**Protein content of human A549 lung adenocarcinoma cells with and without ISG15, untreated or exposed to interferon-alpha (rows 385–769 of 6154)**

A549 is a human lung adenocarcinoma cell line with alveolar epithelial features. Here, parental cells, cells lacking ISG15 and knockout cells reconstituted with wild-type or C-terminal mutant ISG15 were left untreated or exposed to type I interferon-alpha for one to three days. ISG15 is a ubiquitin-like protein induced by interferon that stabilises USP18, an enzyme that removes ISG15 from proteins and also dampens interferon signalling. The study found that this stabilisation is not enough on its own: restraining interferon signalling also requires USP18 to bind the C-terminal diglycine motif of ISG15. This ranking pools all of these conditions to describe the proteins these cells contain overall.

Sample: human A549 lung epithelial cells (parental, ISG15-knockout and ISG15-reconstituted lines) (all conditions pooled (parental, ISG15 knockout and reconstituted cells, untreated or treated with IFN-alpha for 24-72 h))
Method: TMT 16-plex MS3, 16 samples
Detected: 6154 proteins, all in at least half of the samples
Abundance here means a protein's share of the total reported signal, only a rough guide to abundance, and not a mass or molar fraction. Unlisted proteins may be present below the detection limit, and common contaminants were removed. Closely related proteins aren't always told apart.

rank	symbol	name	abundance (%)
385	TMPO	Lamina-associated polypeptide 2, isoform alpha	0.052
386	LETM1	Mitochondrial proton/calcium exchanger protein	0.052
387	SMC2	Structural maintenance of chromosomes protein 2	0.052
388	RPS19	Small ribosomal subunit protein eS19	0.052
389	AKAP12	A-kinase anchor protein 12	0.052
390	MSH2	DNA mismatch repair protein Msh2	0.052
391	SSRP1	FACT complex subunit SSRP1	0.052
392	PRPF40A	Pre-mRNA-processing factor 40 homolog A	0.052
393	UBTF	Nucleolar transcription factor 1	0.052
394	IFI16	Gamma-interferon-inducible protein 16	0.052
395	ITGAV	Integrin alpha-V	0.052
396	IGF2BP1	Insulin-like growth factor 2 mRNA-binding protein 1	0.051
397	YLPM1	YLP motif-containing protein 1	0.051
398	DDX23	Probable ATP-dependent RNA helicase DDX23	0.051
399	PPP2R1A	Serine/threonine-protein phosphatase 2A 65 kDa regulatory subunit A alpha isoform	0.051
400	SLTM	SAFB-like transcription modulator	0.051
401	GARS1	Glycine--tRNA ligase	0.051
402	PRMT1	Protein arginine N-methyltransferase 1	0.051
403	ALDH7A1	Alpha-aminoadipic semialdehyde dehydrogenase	0.051
404	SHMT2	Serine hydroxymethyltransferase, mitochondrial	0.051
405	ATXN2L	Ataxin-2-like protein	0.051
406	GMPS	GMP synthase [glutamine-hydrolyzing]	0.051
407	NUDC	Nuclear migration protein nudC	0.051
408	DIAPH1	Protein diaphanous homolog 1	0.051
409	SPAG9	C-Jun-amino-terminal kinase-interacting protein 4	0.051
410	RPS16	Small ribosomal subunit protein uS9	0.05
411	SERPINH1	Serpin H1	0.05
412	PARP14	Protein mono-ADP-ribosyltransferase PARP14	0.05
413	PRRC2C	Protein PRRC2C	0.05
414	NOP56	Nucleolar protein 56	0.05
415	OGDH	2-oxoglutarate dehydrogenase complex component E1	0.05
416	RPL21	Large ribosomal subunit protein eL21	0.05
417	CFL2	Cofilin-2	0.05
418	POLR2A	DNA-directed RNA polymerase II subunit RPB1	0.05
419	RPL18A	Large ribosomal subunit protein eL20	0.05
420	EXOSC10	Exosome complex component 10	0.05
421	UACA	Uveal autoantigen with coiled-coil domains and ankyrin repeats	0.05
422	NAT10	RNA cytidine acetyltransferase	0.05
423	DDX27	Probable ATP-dependent RNA helicase DDX27	0.05
424	MCM4	DNA replication licensing factor MCM4	0.05
425	PTGR1	Prostaglandin reductase 1	0.05
426	FLII	Protein flightless-1 homolog	0.049
427	COPB1	Coatomer subunit beta	0.049
428	NUP93	Nuclear pore complex protein Nup93	0.049
429	BZW1	eIF5-mimic protein 2	0.049
430	MACROH2A1	Core histone macro-H2A.1	0.049
431	SRRM2	Serine/arginine repetitive matrix protein 2	0.049
432	USP9X	Ubiquitin carboxyl-terminal hydrolase 9X	0.049
433	BOD1L1	Biorientation of chromosomes in cell division protein 1-like 1	0.049
434	EIF2S1	Eukaryotic translation initiation factor 2 subunit 1	0.049
435	ACAT1	Acetyl-CoA acetyltransferase, mitochondrial	0.049
436	WDR1	WD repeat-containing protein 1	0.049
437	PSMC2	26S proteasome regulatory subunit 7	0.049
438	PUF60	Poly(U)-binding-splicing factor PUF60	0.048
439	UBR4	E3 ubiquitin-protein ligase UBR4	0.048
440	EIF2AK2	Interferon-induced, double-stranded RNA-activated protein kinase	0.048
441	RECQL	ATP-dependent DNA helicase Q1	0.048
442	TLN2	Talin-2	0.048
443	PSMA1	Proteasome subunit alpha type-1	0.048
444	H3C1	Histone H3.1	0.048
445	RPL7	Large ribosomal subunit protein uL30	0.048
446	DSG2	Desmoglein-2	0.048
447	PSAT1	Phosphoserine aminotransferase	0.048
448	KYNU	Kynureninase	0.048
449	RBM25	RNA-binding protein 25	0.048
450	RPL28	Large ribosomal subunit protein eL28	0.048
451	FTSJ3	pre-rRNA 2'-O-ribose RNA methyltransferase FTSJ3	0.047
452	PDS5B	Sister chromatid cohesion protein PDS5 homolog B	0.047
453	AP3B1	AP-3 complex subunit beta-1	0.047
454	HCFC1	Host cell factor 1	0.047
455	SQSTM1	Sequestosome-1	0.047
456	UQCRC2	Cytochrome b-c1 complex subunit 2, mitochondrial	0.047
457	PSMA6	Proteasome subunit alpha type-6	0.047
458	HP1BP3	Heterochromatin protein 1-binding protein 3	0.047
459	MCM7	DNA replication licensing factor MCM7	0.047
460	NAA15	N-alpha-acetyltransferase 15, NatA auxiliary subunit	0.047
461	UTP20	Small subunit processome component 20 homolog	0.047
462	SLC25A5	ADP/ATP translocase 2	0.047
463	RAB7A	Ras-related protein Rab-7a	0.047
464	TP53BP1	TP53-binding protein 1	0.047
465	WARS1	Tryptophan--tRNA ligase, cytoplasmic	0.047
466	COPG1	Coatomer subunit gamma-1	0.047
467	LUC7L2	Putative RNA-binding protein Luc7-like 2	0.047
468	RPS11	Small ribosomal subunit protein uS17	0.047
469	SFN	14-3-3 protein sigma	0.046
470	CEBPZ	CCAAT/enhancer-binding protein zeta	0.046
471	ITGA3	Integrin alpha-3	0.046
472	GNL3	Guanine nucleotide-binding protein-like 3	0.046
473	GSR	Glutathione reductase, mitochondrial	0.046
474	MISP	Mitotic interactor and substrate of PLK1	0.046
475	LTA4H	Leukotriene A-4 hydrolase	0.046
476	SUPT5H	Transcription elongation factor SPT5	0.046
477	UTRN	Utrophin	0.046
478	HTATSF1	17S U2 SnRNP complex component HTATSF1	0.046
479	RPA1	Replication protein A 70 kDa DNA-binding subunit	0.046
480	FLOT1	Flotillin-1	0.046
481	NAPA	Alpha-soluble NSF attachment protein	0.046
482	EIF4G2	Eukaryotic translation initiation factor 4 gamma 2	0.046
483	EIF4A3	Eukaryotic initiation factor 4A-III	0.046
484	SON	Protein SON	0.046
485	NOMO2	BOS complex subunit NOMO2	0.045
486	PYGL	Glycogen phosphorylase, liver form	0.045
487	GTPBP4	GTP-binding protein 4	0.045
488	RPS6	Small ribosomal subunit protein eS6	0.045
489	TXN	Thioredoxin	0.045
490	OLA1	Obg-like ATPase 1	0.045
491	NUP214	Nuclear pore complex protein Nup214	0.045
492	TPM1	Tropomyosin alpha-1 chain	0.045
493	ATP5PO	ATP synthase peripheral stalk subunit OSCP, mitochondrial	0.045
494	TNKS1BP1	182 kDa tankyrase-1-binding protein	0.045
495	SUPT6H	Transcription elongation factor SPT6	0.045
496	SCP2	Sterol carrier protein 2	0.045
497	NUP98	Nuclear pore complex protein Nup98-Nup96	0.045
498	ZFR	Zinc finger RNA-binding protein	0.045
499	GLG1	Golgi apparatus protein 1	0.045
500	S100A6	Protein S100-A6	0.045
501	MYL6	Myosin light polypeptide 6	0.045
502	PPP1R12A	Protein phosphatase 1 regulatory subunit 12A	0.045
503	RPS23	Small ribosomal subunit protein uS12	0.045
504	NKRF	NF-kappa-B-repressing factor	0.045
505	HSPA2	Heat shock-related 70 kDa protein 2	0.045
506	TCERG1	Transcription elongation regulator 1	0.045
507	YWHAQ	14-3-3 protein theta	0.045
508	KARS1	Lysine--tRNA ligase	0.045
509	CHCHD3	MICOS complex subunit MIC19	0.045
510	SMARCC2	SWI/SNF complex subunit SMARCC2	0.045
511	CAPZB	F-actin-capping protein subunit beta	0.045
512	DLD	Dihydrolipoyl dehydrogenase, mitochondrial	0.045
513	CTNNB1	Catenin beta-1	0.045
514	SMCHD1	Structural maintenance of chromosomes flexible hinge domain-containing protein 1	0.045
515	LARP1	La-related protein 1	0.044
516	AIMP1	Aminoacyl tRNA synthase complex-interacting multifunctional protein 1	0.044
517	COTL1	Coactosin-like protein	0.044
518	USO1	General vesicular transport factor p115	0.044
519	GPD2	Glycerol-3-phosphate dehydrogenase, mitochondrial	0.044
520	EIF2S3	Eukaryotic translation initiation factor 2 subunit 3	0.044
521	BCLAF1	Bcl-2-associated transcription factor 1	0.044
522	GFPT1	Glutamine--fructose-6-phosphate aminotransferase [isomerizing] 1	0.044
523	PSME2	Proteasome activator complex subunit 2	0.044
524	PITRM1	Presequence protease, mitochondrial	0.044
525	TXNDC5	Thioredoxin domain-containing protein 5	0.044
526	GFM1	Elongation factor G, mitochondrial	0.044
527	TPM3	Tropomyosin alpha-3 chain	0.044
528	RPS4X	Small ribosomal subunit protein eS4, X isoform	0.044
529	RPL23	Large ribosomal subunit protein uL14	0.044
530	SRP72	Signal recognition particle subunit SRP72	0.044
531	RBBP7	Histone-binding protein RBBP7	0.044
532	PDLIM1	PDZ and LIM domain protein 1	0.044
533	ITGA2	Integrin alpha-2	0.044
534	RUVBL1	RuvB-like 1	0.044
535	SLK	STE20-like serine/threonine-protein kinase	0.043
536	SLC25A24	Mitochondrial adenyl nucleotide antiporter SLC25A24	0.043
537	CNTN1	Contactin-1	0.043
538	RPL13A	Large ribosomal subunit protein uL13	0.043
539	SNRNP70	U1 small nuclear ribonucleoprotein 70 kDa	0.043
540	HNRNPCL3	Heterogeneous nuclear ribonucleoprotein C-like 3	0.043
541	PSMD3	26S proteasome non-ATPase regulatory subunit 3	0.043
542	CLIP1	CAP-Gly domain-containing linker protein 1	0.043
543	ITPR3	Inositol 1,4,5-trisphosphate-gated calcium channel ITPR3	0.043
544	RPN2	Dolichyl-diphosphooligosaccharide--protein glycosyltransferase subunit 2	0.043
545	HNRNPA1	Heterogeneous nuclear ribonucleoprotein A1	0.043
546	EBNA1BP2	Probable rRNA-processing protein EBP2	0.043
547	NAMPT	Nicotinamide phosphoribosyltransferase	0.043
548	IDH3B	Isocitrate dehydrogenase [NAD] subunit beta, mitochondrial	0.043
549	IGF2R	Cation-independent mannose-6-phosphate receptor	0.043
550	ATL3	Atlastin-3	0.042
551	MYH14	Myosin-14	0.042
552	CCAR1	Cell division cycle and apoptosis regulator protein 1	0.042
553	RPL13	Large ribosomal subunit protein eL13	0.042
554	VAPA	Vesicle-associated membrane protein-associated protein A	0.042
555	PSMA4	Proteasome subunit alpha type-4	0.042
556	ARHGDIA	Rho GDP-dissociation inhibitor 1	0.042
557	RPS10	Small ribosomal subunit protein eS10	0.042
558	PSMC6	26S proteasome regulatory subunit 10B	0.042
559	ALDH18A1	Delta-1-pyrroline-5-carboxylate synthase	0.042
560	HNRNPH1	Heterogeneous nuclear ribonucleoprotein H	0.042
561	KLC1	Kinesin light chain 1	0.042
562	SNRPD2	Small nuclear ribonucleoprotein Sm D2	0.042
563	SEC31A	Protein transport protein Sec31A	0.042
564	ACO2	Aconitate hydratase, mitochondrial	0.042
565	DCTN1	Dynactin subunit 1	0.042
566	KHDRBS1	KH domain-containing, RNA-binding, signal transduction-associated protein 1	0.042
567	MYO1E	Unconventional myosin-Ie	0.042
568	SRP14	Signal recognition particle 14 kDa protein	0.042
569	NOP58	Nucleolar protein 58	0.042
570	EIF3E	Eukaryotic translation initiation factor 3 subunit E	0.042
571	RPL17	Large ribosomal subunit protein uL22	0.042
572	ADH5	Alcohol dehydrogenase class-3	0.042
573	EIF5A	Eukaryotic translation initiation factor 5A-1	0.041
574	DECR1	2,4-dienoyl-CoA reductase [(3E)-enoyl-CoA-producing], mitochondrial	0.041
575	API5	Apoptosis inhibitor 5	0.041
576	EIF3D	Eukaryotic translation initiation factor 3 subunit D	0.041
577	SART3	Spliceosome associated factor 3, U4/U6 recycling protein	0.041
578	TNPO1	Transportin-1	0.041
579	ERP29	Endoplasmic reticulum resident protein 29	0.041
580	IKBIP	Inhibitor of nuclear factor kappa-B kinase-interacting protein	0.041
581	LMO7	LIM domain only protein 7	0.041
582	BLVRB	Flavin reductase (NADPH)	0.041
583	SERPINB1	Leukocyte elastase inhibitor	0.041
584	PCBP1	Poly(rC)-binding protein 1	0.041
585	DARS1	Aspartate--tRNA ligase, cytoplasmic	0.041
586	EGFR	Epidermal growth factor receptor	0.041
587	ANXA6	Annexin A6	0.041
588	MIA3	Transport and Golgi organization protein 1 homolog	0.041
589	ANXA3	Annexin A3	0.041
590	SAFB	Scaffold attachment factor B1	0.041
591	RPS18	Small ribosomal subunit protein uS13	0.041
592	PLOD2	Procollagen-lysine,2-oxoglutarate 5-dioxygenase 2	0.041
593	CACYBP	Calcyclin-binding protein	0.041
594	GLS	Glutaminase kidney isoform, mitochondrial	0.041
595	DNAJC7	DnaJ homolog subfamily C member 7	0.041
596	PAICS	Bifunctional phosphoribosylaminoimidazole carboxylase/phosphoribosylaminoimidazole succinocarboxamide synthetase	0.041
597	LACTB2	Endoribonuclease LACTB2	0.04
598	NDUFS1	NADH-ubiquinone oxidoreductase 75 kDa subunit, mitochondrial	0.04
599	VARS1	Valine--tRNA ligase	0.04
600	FUBP3	Far upstream element-binding protein 3	0.04
601	USP5	Ubiquitin carboxyl-terminal hydrolase 5	0.04
602	ACSL4	Long-chain-fatty-acid--CoA ligase 4	0.04
603	SUB1	Activated RNA polymerase II transcriptional coactivator p15	0.04
604	EHBP1	EH domain-binding protein 1	0.04
605	ALDH9A1	4-trimethylaminobutyraldehyde dehydrogenase	0.04
606	TRIP11	Thyroid receptor-interacting protein 11	0.04
607	SAMHD1	Deoxynucleoside triphosphate triphosphohydrolase SAMHD1	0.04
608	RPL9	Large ribosomal subunit protein uL6	0.04
609	MDH1	Malate dehydrogenase, cytoplasmic	0.04
610	SUCLG1	Succinate--CoA ligase [ADP/GDP-forming] subunit alpha, mitochondrial	0.04
611	PDS5A	Sister chromatid cohesion protein PDS5 homolog A	0.04
612	CALU	Calumenin	0.04
613	HNRNPD	Heterogeneous nuclear ribonucleoprotein D0	0.04
614	SLC12A2	Solute carrier family 12 member 2	0.04
615	ACAA2	3-ketoacyl-CoA thiolase, mitochondrial	0.04
616	CAVIN1	Caveolae-associated protein 1	0.04
617	RPS21	Small ribosomal subunit protein eS21	0.04
618	GDI1	Rab GDP dissociation inhibitor alpha	0.04
619	EIF4B	Eukaryotic translation initiation factor 4B	0.04
620	HTATIP2	Protein HTATIP2	0.039
621	CDC5L	Cell division cycle 5-like protein	0.039
622	PSMA3	Proteasome subunit alpha type-3	0.039
623	GART	Trifunctional purine biosynthetic protein adenosine-3	0.039
624	MTUS1	Microtubule-associated tumor suppressor 1	0.039
625	VPS13C	Intermembrane lipid transfer protein VPS13C	0.039
626	LRRFIP1	Leucine-rich repeat flightless-interacting protein 1	0.039
627	CLINT1	Clathrin interactor 1	0.039
628	SNRPA	U1 small nuclear ribonucleoprotein A	0.039
629	FARSB	Phenylalanine--tRNA ligase beta subunit	0.039
630	TPM2	Tropomyosin beta chain	0.039
631	RIF1	Telomere-associated protein RIF1	0.039
632	RRM1	Ribonucleoside-diphosphate reductase large subunit	0.039
633	CUL1	Cullin-1	0.039
634	IGF2BP3	Insulin-like growth factor 2 mRNA-binding protein 3	0.039
635	RPL10A	Large ribosomal subunit protein uL1	0.039
636	RPS17	Small ribosomal subunit protein eS17	0.039
637	LRRC59	Leucine-rich repeat-containing protein 59	0.039
638	HDGF	Hepatoma-derived growth factor	0.038
639	FLOT2	Flotillin-2	0.038
640	PARK7	Parkinson disease protein 7	0.038
641	SEPTIN2	Septin-2	0.038
642	RPL18	Large ribosomal subunit protein eL18	0.038
643	RPL14	Large ribosomal subunit protein eL14	0.038
644	LIG3	DNA ligase 3	0.038
645	YWHAG	14-3-3 protein gamma	0.038
646	IDE	Insulin-degrading enzyme	0.038
647	ME2	NAD-dependent malic enzyme, mitochondrial	0.038
648	NUP210	Nuclear pore membrane glycoprotein 210	0.038
649	PRDX3	Thioredoxin-dependent peroxide reductase, mitochondrial	0.038
650	THOC2	THO complex subunit 2	0.038
651	CBR1	Carbonyl reductase [NADPH] 1	0.038
652	RPL8	Large ribosomal subunit protein uL2	0.038
653	DEK	Protein DEK	0.038
654	MTDH	Protein LYRIC	0.038
655	CAPRIN1	Caprin-1	0.037
656	AHSA1	Activator of 90 kDa heat shock protein ATPase homolog 1	0.037
657	KIF23	Kinesin-like protein KIF23	0.037
658	OAS2	2'-5'-oligoadenylate synthase 2	0.037
659	EIF4A1	Eukaryotic initiation factor 4A-I	0.037
660	SLC25A13	Electrogenic aspartate/glutamate antiporter SLC25A13, mitochondrial	0.037
661	DST	Dystonin	0.037
662	SRP68	Signal recognition particle subunit SRP68	0.037
663	HGS	Hepatocyte growth factor-regulated tyrosine kinase substrate	0.037
664	ELAVL1	ELAV-like protein 1	0.037
665	NMT1	Glycylpeptide N-tetradecanoyltransferase 1	0.037
666	MLEC	Malectin	0.037
667	ARPC2	Actin-related protein 2/3 complex subunit 2	0.037
668	HEATR1	HEAT repeat-containing protein 1	0.037
669	PRDX5	Peroxiredoxin-5, mitochondrial	0.037
670	QARS1	Glutamine--tRNA ligase	0.037
671	PRDX4	Peroxiredoxin-4	0.037
672	SYNM	Synemin	0.037
673	NIBAN2	Protein Niban 2	0.037
674	ERLIN1	Erlin-1	0.037
675	SUCLA2	Succinate--CoA ligase [ADP-forming] subunit beta, mitochondrial	0.037
676	RPL34	Large ribosomal subunit protein eL34	0.037
677	TOR1AIP1	Torsin-1A-interacting protein 1	0.037
678	GTF3C1	General transcription factor 3C polypeptide 1	0.037
679	ST13P5	Putative protein FAM10A5	0.036
680	GLRX3	Glutaredoxin-3	0.036
681	DLST	Dihydrolipoyllysine-residue succinyltransferase component of 2-oxoglutarate dehydrogenase complex, mitochondrial	0.036
682	RPL12	Large ribosomal subunit protein uL11	0.036
683	ECPAS	Proteasome adapter and scaffold protein ECM29	0.036
684	PPA1	Inorganic pyrophosphatase	0.036
685	PRPF19	Pre-mRNA-processing factor 19	0.036
686	AKR1C2	Aldo-keto reductase family 1 member C2	0.036
687	NEFM	Neurofilament medium polypeptide	0.036
688	TPP2	Tripeptidyl-peptidase 2	0.036
689	EEF1B2	Elongation factor 1-beta	0.036
690	MYL12B	Myosin regulatory light chain 12B	0.036
691	TWF1	Twinfilin-1	0.036
692	FABP5	Fatty acid-binding protein 5	0.036
693	RPL27	Large ribosomal subunit protein eL27	0.036
694	PSMD13	26S proteasome non-ATPase regulatory subunit 13	0.036
695	PRPF3	U4/U6 small nuclear ribonucleoprotein Prp3	0.036
696	MRE11	Double-strand break repair protein MRE11	0.036
697	TAF15	TATA-binding protein-associated factor 2N	0.036
698	ATP2A3	Sarcoplasmic/endoplasmic reticulum calcium ATPase 3	0.036
699	NUP133	Nuclear pore complex protein Nup133	0.036
700	RPL32	Large ribosomal subunit protein eL32	0.036
701	ATAD3A	ATPase family AAA domain-containing protein 3A	0.036
702	ETF1	Eukaryotic peptide chain release factor subunit 1	0.036
703	PARN	Poly(A)-specific ribonuclease PARN	0.036
704	PGM1	Phosphoglucomutase-1	0.036
705	CELF1	CUGBP Elav-like family member 1	0.036
706	TOMM40	Mitochondrial import receptor subunit TOM40 homolog	0.036
707	G3BP1	Ras GTPase-activating protein-binding protein 1	0.036
708	SRSF1	Serine/arginine-rich splicing factor 1	0.036
709	ATP5PD	ATP synthase peripheral stalk subunit d, mitochondrial	0.036
710	FH	Fumarate hydratase, mitochondrial	0.035
711	SYMPK	Symplekin	0.035
712	CD2AP	CD2-associated protein	0.035
713	DSTN	Destrin	0.035
714	STAT3	Signal transducer and activator of transcription 3	0.035
715	RPS7	Small ribosomal subunit protein eS7	0.035
716	MESD	LRP chaperone MESD	0.035
717	GSTO1	Glutathione S-transferase omega-1	0.035
718	FKBP10	Peptidyl-prolyl cis-trans isomerase FKBP10	0.035
719	PSMC1	26S proteasome regulatory subunit 4	0.035
720	ALCAM	CD166 antigen	0.035
721	ESYT1	Extended synaptotagmin-1	0.035
722	SART1	U4/U6.U5 tri-snRNP-associated protein 1	0.035
723	SDHA	Succinate dehydrogenase [ubiquinone] flavoprotein subunit, mitochondrial	0.035
724	EPHX1	Epoxide hydrolase 1	0.035
725	PSMD11	26S proteasome non-ATPase regulatory subunit 11	0.035
726	PSIP1	PC4 and SFRS1-interacting protein	0.035
727	MAT2A	S-adenosylmethionine synthase isoform type-2	0.035
728	RNF20	E3 ubiquitin-protein ligase BRE1A	0.035
729	CALM1	Calmodulin	0.035
730	HNRNPAB	Heterogeneous nuclear ribonucleoprotein A/B	0.035
731	YWHAH	14-3-3 protein eta	0.035
732	CCDC47	PAT complex subunit CCDC47	0.035
733	RBM14	RNA-binding protein 14	0.035
734	TDRD7	Tudor domain-containing protein 7	0.035
735	RPL31	Large ribosomal subunit protein eL31	0.035
736	DNM2	Dynamin-2	0.035
737	CNOT1	CCR4-NOT transcription complex subunit 1	0.034
738	UBA6	Ubiquitin-like modifier-activating enzyme 6	0.034
739	SDHB	Succinate dehydrogenase [ubiquinone] iron-sulfur subunit, mitochondrial	0.034
740	SPTBN2	Spectrin beta chain, non-erythrocytic 2	0.034
741	HERC5	E3 ISG15--protein ligase HERC5	0.034
742	RANGAP1	Ran GTPase-activating protein 1	0.034
743	ALDH1B1	Aldehyde dehydrogenase X, mitochondrial	0.034
744	HNRNPC	Heterogeneous nuclear ribonucleoproteins C1/C2	0.034
745	SAFB2	Scaffold attachment factor B2	0.034
746	PES1	Pescadillo homolog	0.034
747	DKC1	H/ACA ribonucleoprotein complex subunit DKC1	0.034
748	RBM39	RNA-binding protein 39	0.034
749	MRPL39	Large ribosomal subunit protein mL39	0.034
750	ITGA6	Integrin alpha-6	0.034
751	PDHB	Pyruvate dehydrogenase E1 component subunit beta, mitochondrial	0.034
752	PARP9	Protein mono-ADP-ribosyltransferase PARP9	0.034
753	GALNT2	Polypeptide N-acetylgalactosaminyltransferase 2	0.034
754	PARP4	Protein mono-ADP-ribosyltransferase PARP4	0.034
755	MID1	E3 ubiquitin-protein ligase Midline-1	0.034
756	FDXR	NADPH:adrenodoxin oxidoreductase, mitochondrial	0.034
757	EIF5	Eukaryotic translation initiation factor 5	0.034
758	UBAP2L	Ubiquitin-associated protein 2-like	0.034
759	ATP6V1A	V-type proton ATPase catalytic subunit A	0.034
760	SEPTIN7	Septin-7	0.034
761	ATP5PB	ATP synthase peripheral stalk subunit b, mitochondrial	0.034
762	AGPS	Alkyldihydroxyacetonephosphate synthase, peroxisomal	0.033
763	HEXB	Beta-hexosaminidase subunit beta	0.033
764	RPL10L	Ribosomal protein uL16-like	0.033
765	AFG3L2	Mitochondrial inner membrane m-AAA protease component AFG3L2	0.033
766	NLN	Neurolysin, mitochondrial	0.033
767	AKAP13	A-kinase anchor protein 13	0.033
768	U2SURP	U2 snRNP-associated SURP motif-containing protein	0.033
769	RO60	RNA-binding protein RO60	0.033